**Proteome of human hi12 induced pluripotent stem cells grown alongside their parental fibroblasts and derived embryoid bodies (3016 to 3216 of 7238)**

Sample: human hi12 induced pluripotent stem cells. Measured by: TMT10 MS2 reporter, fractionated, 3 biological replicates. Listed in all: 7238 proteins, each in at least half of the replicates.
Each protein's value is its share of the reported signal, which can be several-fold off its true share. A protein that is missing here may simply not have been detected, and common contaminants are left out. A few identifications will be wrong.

| gene name | abundance (ppm) |
| --- | --- |
| RPP38 | 87 |
| OBSL1 | 87 |
| PPP2R3B | 87 |
| DNAJA3 | 86 |
| CLNS1A | 86 |
| HPDL | 86 |
| MYO10 | 86 |
| RPS4Y1 | 86 |
| CCDC12 | 86 |
| MBD3 | 86 |
| PPP1R9A | 86 |
| DPH6 | 86 |
| HPF1 | 86 |
| DCUN1D1 | 86 |
| CTDP1 | 86 |
| VAMP8 | 86 |
| BASP1 | 86 |
| RIC8A | 86 |
| NHLRC2 | 86 |
| GNA13 | 86 |
| SNRPC | 86 |
| SNTB1 | 86 |
| HSPA13 | 86 |
| ECH1 | 86 |
| NPC1 | 86 |
| UTP25 | 86 |
| OCLN | 86 |
| SSR4 | 86 |
| GNPDA1 | 86 |
| PTPN1 | 86 |
| HEATR6 | 85 |
| MAPK3 | 85 |
| TEAD1/TEAD4/TEAD3 | 85 |
| PTCD1 | 85 |
| UBA5 | 85 |
| WDR48 | 85 |
| ISOC1 | 85 |
| PIBF1 | 85 |
| EXOSC2 | 85 |
| CAP2 | 85 |
| GSTO1 | 85 |
| MAPKAPK3 | 85 |
| RIMOC1 | 85 |
| TCIRG1 | 85 |
| MTX1 | 85 |
| NOVA1 | 85 |
| MGAT5 | 85 |
| PDF | 85 |
| ACSL1 | 85 |
| LRWD1 | 85 |
| SLC20A1 | 85 |
| AKR7A2 | 85 |
| OPLAH | 85 |
| POLR3C | 85 |
| STK38L | 85 |
| CD55 | 85 |
| RPA2 | 85 |
| PDZD4 | 84 |
| TRAPPC11 | 84 |
| CEP250 | 84 |
| PTPA | 84 |
| SHMT1 | 84 |
| PNP | 84 |
| TRA2A | 84 |
| TPD52 | 84 |
| TRMT112 | 84 |
| HEBP1 | 84 |
| BRPF3 | 84 |
| UBE2S | 84 |
| AP1B1 | 84 |
| EIF2B2 | 84 |
| LSM8 | 84 |
| BRD3 | 84 |
| HEPH | 84 |
| DDX51 | 84 |
| FOCAD | 84 |
| PPP1R7 | 84 |
| TM9SF4 | 84 |
| KDM5C | 84 |
| GATAD2B | 84 |
| MYD88 | 84 |
| PIP4K2B | 83 |
| KDM3A | 83 |
| ASPSCR1 | 83 |
| CWC25 | 83 |
| REXO4 | 83 |
| ABLIM1 | 83 |
| SNX4 | 83 |
| DAP | 83 |
| HIRIP3 | 83 |
| GNPAT | 83 |
| RTCA | 83 |
| FNBP4 | 83 |
| USE1 | 83 |
| TTC38 | 83 |
| RBIS | 83 |
| TRIM2 | 83 |
| RPL27A | 83 |
| EEF1E1 | 83 |
| C1orf198 | 83 |
| TUBGCP3 | 83 |
| ABRAXAS1 | 83 |
| SLC44A2 | 83 |
| COASY | 83 |
| ALCAM | 83 |
| LSM6 | 83 |
| TACO1 | 83 |
| TUBB6 | 83 |
| SRSF5 | 83 |
| RAB3D | 82 |
| EMC2 | 82 |
| EMILIN1 | 82 |
| CSNK1E | 82 |
| OARD1 | 82 |
| KCTD3 | 82 |
| OBI1 | 82 |
| PRCC | 82 |
| FXR2 | 82 |
| PRDX5 | 82 |
| NHP2 | 82 |
| MON2 | 82 |
| NDUFAF7 | 82 |
| RPL38 | 82 |
| TERF2IP | 82 |
| ITPK1 | 82 |
| PKN2 | 82 |
| SHPK | 82 |
| NELFCD | 82 |
| OTUD7B | 82 |
| ADI1 | 82 |
| MTMR2 | 82 |
| MYDGF | 82 |
| ARID4B | 82 |
| PLBD2 | 82 |
| ADD3 | 82 |
| ISY1 | 82 |
| SLC38A10 | 81 |
| CDK9 | 81 |
| PTPN2 | 81 |
| BDH2 | 81 |
| SLC12A4 | 81 |
| EXOC5 | 81 |
| WRN | 81 |
| CALCOCO2 | 81 |
| RAB12 | 81 |
| PRPF38B | 81 |
| GFUS | 81 |
| CSK | 81 |
| PYCR2 | 81 |
| GAN | 81 |
| NDUFS2 | 81 |
| RNASEH2B | 81 |
| IKBKB | 81 |
| GOLM2 | 81 |
| DNAJC17 | 81 |
| STX6 | 81 |
| SUCLG1 | 81 |
| MBOAT7 | 81 |
| AAMDC | 81 |
| MRS2 | 81 |
| UBA3 | 81 |
| RAD23A | 81 |
| MT1H/MT1HL1 | 81 |
| ERCC5 | 81 |
| SELENBP1 | 81 |
| SKIC2 | 81 |
| MMS19 | 80 |
| DVL2 | 80 |
| FUNDC2 | 80 |
| SIPA1 | 80 |
| STAMBP | 80 |
| ANKS1A | 80 |
| RIOX2 | 80 |
| FSD1 | 80 |
| ATP6V1F | 80 |
| GCDH | 80 |
| MAPK7 | 80 |
| AMPH | 80 |
| KYAT3 | 80 |
| SKIC8 | 80 |
| PI4K2A | 80 |
| HIP1R | 80 |
| GPALPP1 | 80 |
| CAMSAP3 | 80 |
| STOM | 80 |
| MRPL53 | 80 |
| FLAD1 | 80 |
| KIF13A | 80 |
| WBP2 | 80 |
| LGMN | 79 |
| COA6 | 79 |
| KAT8 | 79 |
| ATG7 | 79 |
| PUS3 | 79 |
| CDC42BPA | 79 |
| NTPCR | 79 |
| TXNL4A | 79 |
| GNA11 | 79 |
| PDP1 | 79 |
| ZFYVE16 | 79 |
| TARS2 | 79 |